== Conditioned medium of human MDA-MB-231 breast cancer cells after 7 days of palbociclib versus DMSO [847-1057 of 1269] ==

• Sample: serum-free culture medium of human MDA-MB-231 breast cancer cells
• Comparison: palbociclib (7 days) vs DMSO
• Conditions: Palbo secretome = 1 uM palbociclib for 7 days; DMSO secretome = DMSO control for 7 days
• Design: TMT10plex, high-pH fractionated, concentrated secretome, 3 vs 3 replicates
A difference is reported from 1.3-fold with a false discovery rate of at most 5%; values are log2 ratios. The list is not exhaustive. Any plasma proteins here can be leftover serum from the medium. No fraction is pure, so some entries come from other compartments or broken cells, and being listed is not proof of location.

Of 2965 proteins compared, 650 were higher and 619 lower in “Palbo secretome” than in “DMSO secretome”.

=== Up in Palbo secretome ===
• CFL1 (Cofilin-1)  +0.5, 3/3 agree, q=7e-05
• OSBP (Oxysterol-binding protein 1)  +0.5, 3/3 agree, q=0.0002
• GDI1 (Rab GDP dissociation inhibitor alpha)  +0.5, 3/3 agree, q=8e-05
• SEC24D (Protein transport protein Sec24D)  +0.5, 3/3 agree, q=7e-05
• YWHAG (14-3-3 protein gamma)  +0.5, 3/3 agree, q=0.0001
• CLIC4 (Chloride intracellular channel protein 4)  +0.5, 3/3 agree, q=0.0002
• USO1 (General vesicular transport factor p115)  +0.5, 3/3 agree, q=0.0005
• HEBP2 (Heme-binding protein 2)  +0.5, 3/3 agree, q=8e-05
• GDF15 (Growth/differentiation factor 15)  +0.5, 3/3 agree, q=0.0002
• CFL2 (Cofilin-2)  +0.5, 3/3 agree, q=8e-05
• CAPN2 (Calpain-2 catalytic subunit)  +0.5, 3/3 agree, q=5e-05
• NDUFAB1 (Acyl carrier protein, mitochondrial)  +0.5, 3/3 agree, q=0.002
• AP2A1 (AP-2 complex subunit alpha-1)  +0.5, 3/3 agree, q=6e-05
• IQGAP1 (Ras GTPase-activating-like protein IQGAP1)  +0.5, 3/3 agree, q=0.0001
• DDT (D-dopachrome decarboxylase)  +0.5, 3/3 agree, q=8e-05
• C1S (Complement C1s subcomponent)  +0.5, 3/3 agree, q=0.0005
• TP53BP1 (TP53-binding protein 1)  +0.5, 3/3 agree, q=0.0002
• CLTCL1 (Clathrin heavy chain 2)  +0.5, 3/3 agree, q=0.0006
• PGAM1 (Phosphoglycerate mutase 1)  +0.5, 3/3 agree, q=0.0001
• SRPX2 (Sushi repeat-containing protein SRPX2)  +0.5, 3/3 agree, q=0.0003
• STEAP3 (Metalloreductase STEAP3)  +0.5, 3/3 agree, q=0.0007
• CNN3 (Calponin-3)  +0.5, 3/3 agree, q=0.0002
• PSMA6 (Proteasome subunit alpha type-6)  +0.5, 3/3 agree, q=0.0006
• ATP6V1G1 (V-type proton ATPase subunit G 1)  +0.5, 3/3 agree, q=0.0002
• PSMA4 (Proteasome subunit alpha type-4)  +0.5, 3/3 agree, q=0.002
• PDCD5 (Programmed cell death protein 5)  +0.5, 3/3 agree, q=0.0003
• MCCC2 (Methylcrotonoyl-CoA carboxylase beta chain, mitochondrial)  +0.5, 3/3 agree, q=0.006
• SP100 (Nuclear autoantigen Sp-100)  +0.5, 3/3 agree, q=0.004
• ERP44 (Endoplasmic reticulum resident protein 44)  +0.5, 3/3 agree, q=9e-05
• EEA1 (Early endosome antigen 1)  +0.5, 3/3 agree, q=0.0002
• PRKCSH (Glucosidase 2 subunit beta)  +0.5, 3/3 agree, q=0.004
• MIEN1 (Migration and invasion enhancer 1)  +0.5, 3/3 agree, q=0.0003
• HSPA4 (Heat shock 70 kDa protein 4)  +0.5, 3/3 agree, q=0.0002
• PFN1 (Profilin-1)  +0.5, 3/3 agree, q=0.0005
• TPD52 (Tumor protein D52)  +0.5, 3/3 agree, q=8e-05
• ACY1 (Aminoacylase-1)  +0.5, 3/3 agree, q=0.0001
• PSMB8 (Proteasome subunit beta type-8)  +0.5, 3/3 agree, q=9e-05
• PTBP1 (Polypyrimidine tract-binding protein 1)  +0.5, 3/3 agree, q=0.001
• PAFAH1B2 (Platelet-activating factor acetylhydrolase IB subunit alpha2)  +0.5, 3/3 agree, q=0.0001
• S100A10 (Protein S100-A10)  +0.5, 3/3 agree, q=0.0004
• TXNRD2 (Thioredoxin reductase 2, mitochondrial)  +0.5, 3/3 agree, q=0.0004
• DYNC1LI2 (Cytoplasmic dynein 1 light intermediate chain 2)  +0.5, 3/3 agree, q=0.0006
• TMOD3 (Tropomodulin-3)  +0.5, 3/3 agree, q=9e-05
• FLOT2 (Flotillin-2)  +0.5, 3/3 agree, q=0.002
• ATP6V1D (V-type proton ATPase subunit D)  +0.5, 3/3 agree, q=0.0005
• ECHDC1 (Ethylmalonyl-CoA decarboxylase)  +0.5, 3/3 agree, q=7e-05
• HIBADH (3-hydroxyisobutyrate dehydrogenase, mitochondrial)  +0.5, 3/3 agree, q=0.0005
• ARPC1B (Actin-related protein 2/3 complex subunit 1B)  +0.5, 3/3 agree, q=7e-05
• LYPLA2 (Acyl-protein thioesterase 2)  +0.5, 3/3 agree, q=0.0001
• LYPLA1 (Acyl-protein thioesterase 1)  +0.5, 3/3 agree, q=0.0004
• NOL3 (Nucleolar protein 3)  +0.5, 3/3 agree, q=0.0004
• PAPSS2 (Bifunctional 3'-phosphoadenosine 5'-phosphosulfate synthase 2)  +0.5, 3/3 agree, q=0.0001
• RAB6A (Ras-related protein Rab-6A)  +0.5, 3/3 agree, q=0.0006
• MROH1 (Maestro heat-like repeat-containing protein family member 1)  +0.5, 3/3 agree, q=0.003
• PYCARD (Apoptosis-associated speck-like protein containing a CARD)  +0.5, 3/3 agree, q=0.0001
• MMP15 (Matrix metalloproteinase-15)  +0.5, 3/3 agree, q=0.0003
• PACSIN2 (Protein kinase C and casein kinase substrate in neurons protein 2)  +0.5, 3/3 agree, q=0.004
• RPLP1 (Large ribosomal subunit protein P1)  +0.5, 3/3 agree, q=0.003
• LMNA (Prelamin-A/C)  +0.5, 3/3 agree, q=0.0005
• ASAH1 (Acid ceramidase)  +0.5, 3/3 agree, q=0.0003
• TOM1L2 (TOM1-like protein 2)  +0.5, 3/3 agree, q=0.0005
• NPLOC4 (Nuclear protein localization protein 4 homolog)  +0.5, 3/3 agree, q=7e-05
• GGCT (Gamma-glutamylcyclotransferase)  +0.5, 3/3 agree, q=0.0003
• FHL2 (Four and a half LIM domains protein 2)  +0.5, 3/3 agree, q=0.0005
• ARCN1 (Coatomer subunit delta)  +0.5, 3/3 agree, q=0.0002
• DYNC1I2 (Cytoplasmic dynein 1 intermediate chain 2)  +0.5, 3/3 agree, q=0.0001
• PPP1R7 (Protein phosphatase 1 regulatory subunit 7)  +0.5, 3/3 agree, q=0.001
• PAM (Peptidyl-glycine alpha-amidating monooxygenase)  +0.5, 3/3 agree, q=0.0001
• CBR1 (Carbonyl reductase [NADPH] 1)  +0.5, 3/3 agree, q=0.0001
• BMP1 (Bone morphogenetic protein 1)  +0.5, 3/3 agree, q=0.0004
• MATN3 (Matrilin-3)  +0.5, 3/3 agree, q=0.0002
• MTDH (Protein LYRIC)  +0.5, 3/3 agree, q=0.0008
• RAB35 (Ras-related protein Rab-35)  +0.5, 3/3 agree, q=0.001
• BCLAF1 (Bcl-2-associated transcription factor 1)  +0.5, 3/3 agree, q=0.007
• PFN2 (Profilin-2)  +0.5, 3/3 agree, q=0.0002
• PRKACB (cAMP-dependent protein kinase catalytic subunit beta)  +0.5, 3/3 agree, q=0.002
• WDR1 (WD repeat-containing protein 1)  +0.5, 3/3 agree, q=0.0002
• CALCOCO1 (Calcium-binding and coiled-coil domain-containing protein 1)  +0.5, 3/3 agree, q=0.003
• CASP4 (Caspase-4)  +0.5, 3/3 agree, q=0.0002
• UBA1 (Ubiquitin-like modifier-activating enzyme 1)  +0.5, 3/3 agree, q=0.0002
• NHERF2 (Na(+)/H(+) exchange regulatory cofactor NHE-RF2)  +0.5, 3/3 agree, q=0.0001
• CALM3 (Calmodulin-3)  +0.5, 3/3 agree, q=0.003
• OPA1 (Dynamin-like GTPase OPA1, mitochondrial)  +0.5, 3/3 agree, q=0.0009
• EHD1 (EH domain-containing protein 1)  +0.5, 3/3 agree, q=0.0008
• CAPZB (F-actin-capping protein subunit beta)  +0.5, 3/3 agree, q=9e-05
• LAP3 (Cytosol aminopeptidase)  +0.5, 3/3 agree, q=0.0002
• ASAP1 (Arf-GAP with SH3 domain, ANK repeat and PH domain-containing protein 1)  +0.5, 3/3 agree, q=0.003
• ACTN1 (Alpha-actinin-1)  +0.5, 3/3 agree, q=0.0004
• PIP4K2B (Phosphatidylinositol 5-phosphate 4-kinase type-2 beta)  +0.5, 3/3 agree, q=0.003
• MYCBP (c-Myc-binding protein)  +0.5, 3/3 agree, q=0.0002
• AP1B1 (AP-1 complex subunit beta-1)  +0.5, 3/3 agree, q=7e-05
• NAPA (Alpha-soluble NSF attachment protein)  +0.5, 3/3 agree, q=8e-05
• EPRS1 (Bifunctional glutamate/proline--tRNA ligase)  +0.5, 3/3 agree, q=0.0001
• YWHAZ (14-3-3 protein zeta/delta)  +0.5, 3/3 agree, q=0.0004
• EPB41L2 (Band 4.1-like protein 2)  +0.5, 3/3 agree, q=0.001
• RAB1A (Ras-related protein Rab-1A)  +0.5, 3/3 agree, q=0.0004
• FKBP9 (Peptidyl-prolyl cis-trans isomerase FKBP9)  +0.5, 3/3 agree, q=0.0002
• CHMP5 (Charged multivesicular body protein 5)  +0.5, 3/3 agree, q=0.0001
• PSMA7 (Proteasome subunit alpha type-7)  +0.5, 3/3 agree, q=0.0009
• DDAH1 (N(G),N(G)-dimethylarginine dimethylaminohydrolase 1)  +0.5, 3/3 agree, q=0.0005
• RAC2 (Ras-related C3 botulinum toxin substrate 2)  +0.5, 3/3 agree, q=0.004
• HK1 (Hexokinase-1)  +0.5, 3/3 agree, q=0.001
• MPST (3-mercaptopyruvate sulfurtransferase)  +0.5, 3/3 agree, q=0.0005
• DCTD (Deoxycytidylate deaminase)  +0.5, 3/3 agree, q=0.0002
• RTCA (RNA 3'-terminal phosphate cyclase)  +0.5, 3/3 agree, q=0.0002
• ATP6V1A (V-type proton ATPase catalytic subunit A)  +0.5, 3/3 agree, q=0.0001

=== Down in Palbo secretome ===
• DPH5 (Diphthine methyl ester synthase)  -0.5, 3/3 agree, q=0.001
• PRMT7 (Protein arginine N-methyltransferase 7)  -0.5, 3/3 agree, q=0.0004
• LTBP3 (Latent-transforming growth factor beta-binding protein 3)  -0.5, 3/3 agree, q=0.0002
• MMP9 (Matrix metalloproteinase-9)  -0.5, 3/3 agree, q=0.0004
• RBM39 (RNA-binding protein 39)  -0.5, 3/3 agree, q=0.0007
• BMP2K (BMP-2-inducible protein kinase)  -0.5, 3/3 agree, q=0.0009
• ARHGEF2 (Rho guanine nucleotide exchange factor 2)  -0.5, 3/3 agree, q=0.002
• HNRNPDL (Heterogeneous nuclear ribonucleoprotein D-like)  -0.5, 3/3 agree, q=0.0005
• ZNF706 (Zinc finger protein 706)  -0.5, 3/3 agree, q=7e-05
• RFC4 (Replication factor C subunit 4)  -0.5, 3/3 agree, q=0.0004
• WDR82 (WD repeat-containing protein 82)  -0.5, 3/3 agree, q=0.0001
• CHML (Rab proteins geranylgeranyltransferase component A 2)  -0.5, 3/3 agree, q=0.0009
• STK39 (STE20/SPS1-related proline-alanine-rich protein kinase)  -0.5, 3/3 agree, q=0.0001
• METAP1 (Methionine aminopeptidase 1)  -0.5, 3/3 agree, q=0.0004
• PLRG1 (Pleiotropic regulator 1)  -0.5, 3/3 agree, q=0.0004
• TRAF6 (TNF receptor-associated factor 6)  -0.5, 3/3 agree, q=0.0002
• PROS1 (Vitamin K-dependent protein S)  -0.5, 3/3 agree, q=0.001
• SLC38A10 (Solute carrier family 38 member 10)  -0.5, 3/3 agree, q=0.0003
• ELP3 (Elongator complex protein 3)  -0.5, 3/3 agree, q=0.001
• GPX3 (Glutathione peroxidase 3)  -0.5, 3/3 agree, q=0.0001
• CCAR2 (Cell cycle and apoptosis regulator protein 2)  -0.5, 3/3 agree, q=0.0002
• H2AC20 (Histone H2A type 2-C)  -0.5, 3/3 agree, q=0.0002
• NT5C3A (Cytosolic 5'-nucleotidase 3A)  -0.5, 3/3 agree, q=0.0004
• MINPP1 (Multiple inositol polyphosphate phosphatase 1)  -0.5, 3/3 agree, q=0.0004
• GBP2 (Guanylate-binding protein 2)  -0.5, 3/3 agree, q=0.005
• ATE1 (Arginyl-tRNA--protein transferase 1)  -0.5, 3/3 agree, q=0.0004
• NUP37 (Nucleoporin Nup37)  -0.5, 3/3 agree, q=0.0003
• LRP5 (Low-density lipoprotein receptor-related protein 5)  -0.5, 3/3 agree, q=0.0004
• CBR3 (Carbonyl reductase [NADPH] 3)  -0.5, 3/3 agree, q=0.0002
• RPA1 (Replication protein A 70 kDa DNA-binding subunit)  -0.5, 3/3 agree, q=0.0005
• GXYLT1 (Glucoside xylosyltransferase 1)  -0.5, 3/3 agree, q=0.0004
• SLIT2 (Slit homolog 2 protein)  -0.5, 3/3 agree, q=0.0001
• RAE1 (mRNA export factor RAE1)  -0.5, 3/3 agree, q=0.0002
• CEMIP2 (Cell surface hyaluronidase CEMIP2)  -0.5, 3/3 agree, q=0.006
• ROBO4 (Roundabout homolog 4)  -0.5, 3/3 agree, q=8e-05
• RPS2 (Small ribosomal subunit protein uS5)  -0.5, 3/3 agree, q=0.0002
• PPIC (Peptidyl-prolyl cis-trans isomerase C)  -0.5, 3/3 agree, q=0.0002
• HNRNPA0 (Heterogeneous nuclear ribonucleoprotein A0)  -0.5, 3/3 agree, q=0.0007
• CLUH (Clustered mitochondria protein homolog)  -0.5, 3/3 agree, q=0.0007
• PLAUR (Urokinase plasminogen activator surface receptor)  -0.5, 3/3 agree, q=0.0002
• CPVL (Probable serine carboxypeptidase CPVL)  -0.5, 3/3 agree, q=0.002
• B4GALT4 (Beta-1,4-galactosyltransferase 4)  -0.5, 3/3 agree, q=0.0005
• QRICH1 (Transcriptional regulator QRICH1)  -0.5, 3/3 agree, q=0.001
• ATXN2L (Ataxin-2-like protein)  -0.5, 3/3 agree, q=0.0002
• NCAM2 (Neural cell adhesion molecule 2)  -0.5, 3/3 agree, q=0.0007
• RPL21 (Large ribosomal subunit protein eL21)  -0.5, 3/3 agree, q=0.001
• HSPA14 (Heat shock 70 kDa protein 14)  -0.5, 3/3 agree, q=0.0008
• ELP1 (Elongator complex protein 1)  -0.5, 3/3 agree, q=0.02
• UBAP1 (Ubiquitin-associated protein 1)  -0.5, 3/3 agree, q=0.004
• EHBP1 (EH domain-binding protein 1)  -0.5, 3/3 agree, q=0.03
• IMPDH2 (Inosine-5'-monophosphate dehydrogenase 2)  -0.5, 3/3 agree, q=8e-05
• HLA-A (HLA class I histocompatibility antigen, A alpha chain)  -0.5, 3/3 agree, q=0.0003
• HLA-C (HLA class I histocompatibility antigen, C alpha chain)  -0.5, 3/3 agree, q=0.0001
• WWP2 (NEDD4-like E3 ubiquitin-protein ligase WWP2)  -0.5, 3/3 agree, q=0.002
• H4C1 (Histone H4)  -0.5, 3/3 agree, q=0.0006
• STRN4 (Striatin-4)  -0.5, 3/3 agree, q=0.007
• IGFBP4 (Insulin-like growth factor-binding protein 4)  -0.5, 3/3 agree, q=0.0002
• EFTUD2 (116 kDa U5 small nuclear ribonucleoprotein component)  -0.5, 3/3 agree, q=0.0001
• WDR5 (WD repeat-containing protein 5)  -0.5, 3/3 agree, q=0.0004
• ILK (Scaffold protein ILK)  -0.5, 3/3 agree, q=0.0007
• SH3GLB2 (Endophilin-B2)  -0.5, 3/3 agree, q=0.0006
• GALK2 (N-acetylgalactosamine kinase)  -0.5, 3/3 agree, q=0.003
• SERPINE1 (Plasminogen activator inhibitor 1)  -0.5, 3/3 agree, q=0.0001
• SECTM1 (Secreted and transmembrane protein 1)  -0.5, 3/3 agree, q=0.004
• OVCA2 (Esterase OVCA2)  -0.5, 3/3 agree, q=0.001
• LGALSL (Galectin-related protein)  -0.5, 3/3 agree, q=0.003
• SDC4 (Syndecan-4)  -0.5, 3/3 agree, q=0.01
• GALNT4 (Polypeptide N-acetylgalactosaminyltransferase 4)  -0.5, 3/3 agree, q=0.0008
• NHLRC2 (NHL repeat-containing protein 2)  -0.5, 3/3 agree, q=0.0003
• SF3A3 (Splicing factor 3A subunit 3)  -0.5, 3/3 agree, q=0.004
• UBE2E1 (Ubiquitin-conjugating enzyme E2 E1)  -0.5, 3/3 agree, q=0.009
• HADHA (Trifunctional enzyme subunit alpha, mitochondrial)  -0.5, 3/3 agree, q=0.001
• C12orf57 (Protein C10)  -0.5, 3/3 agree, q=0.03
• HSPA6 (Heat shock 70 kDa protein 6)  -0.5, 3/3 agree, q=0.002
• BPNT2 (Golgi-resident adenosine 3',5'-bisphosphate 3'-phosphatase)  -0.5, 3/3 agree, q=0.0005
• PIN4 (Peptidyl-prolyl cis-trans isomerase NIMA-interacting 4)  -0.5, 3/3 agree, q=0.0003
• COPS8 (COP9 signalosome complex subunit 8)  -0.5, 3/3 agree, q=0.004
• SF3B1 (Splicing factor 3B subunit 1)  -0.4, 3/3 agree, q=0.0001
• EWSR1 (RNA-binding protein EWS)  -0.4, 3/3 agree, q=0.002
• HTATSF1 (17S U2 SnRNP complex component HTATSF1)  -0.4, 3/3 agree, q=0.0003
• EXT2 (Exostosin-2)  -0.4, 3/3 agree, q=0.002
• LUC7L2 (Putative RNA-binding protein Luc7-like 2)  -0.4, 3/3 agree, q=0.007
• SNX5 (Sorting nexin-5)  -0.4, 3/3 agree, q=0.0002
• PAIP2 (Polyadenylate-binding protein-interacting protein 2)  -0.4, 3/3 agree, q=0.0005
• FZD6 (Frizzled-6)  -0.4, 3/3 agree, q=0.0003
• TUBA1A (Tubulin alpha-1A chain)  -0.4, 3/3 agree, q=0.005
• PMVK (Phosphomevalonate kinase)  -0.4, 3/3 agree, q=0.001
• MGAT2 (Alpha-1,6-mannosyl-glycoprotein 2-beta-N-acetylglucosaminyltransferase)  -0.4, 3/3 agree, q=0.0008
• BDNF (Neurotrophic factor BDNF precursor form)  -0.4, 3/3 agree, q=0.0002
• ANAPC13 (Anaphase-promoting complex subunit 13)  -0.4, 3/3 agree, q=0.01
• SERPINB2 (Plasminogen activator inhibitor 2)  -0.4, 3/3 agree, q=0.0006
• FMOD (Fibromodulin)  -0.4, 3/3 agree, q=0.001
• MAT2A (S-adenosylmethionine synthase isoform type-2)  -0.4, 3/3 agree, q=0.0002
• TBL1XR1 (F-box-like/WD repeat-containing protein TBL1XR1)  -0.4, 3/3 agree, q=0.0003
• QNG1 (Queuosine 5'-phosphate N-glycosylase/hydrolase)  -0.4, 3/3 agree, q=0.002
• GRWD1 (Glutamate-rich WD repeat-containing protein 1)  -0.4, 3/3 agree, q=0.007
• SF3B4 (Splicing factor 3B subunit 4)  -0.4, 3/3 agree, q=0.0007
• BCAM (Basal cell adhesion molecule)  -0.4, 3/3 agree, q=0.002
• RPS13 (Small ribosomal subunit protein uS15)  -0.4, 3/3 agree, q=0.004
• KHK (Ketohexokinase)  -0.4, 3/3 agree, q=0.001
• CTNNA2 (Catenin alpha-2)  -0.4, 3/3 agree, q=0.008
• TUBA4A (Tubulin alpha-4A chain)  -0.4, 3/3 agree, q=0.0005
• POR (NADPH--cytochrome P450 reductase)  -0.4, 3/3 agree, q=0.003
• YLPM1 (YLP motif-containing protein 1)  -0.4, 3/3 agree, q=0.003
• OAF (Out at first protein homolog)  -0.4, 3/3 agree, q=0.0003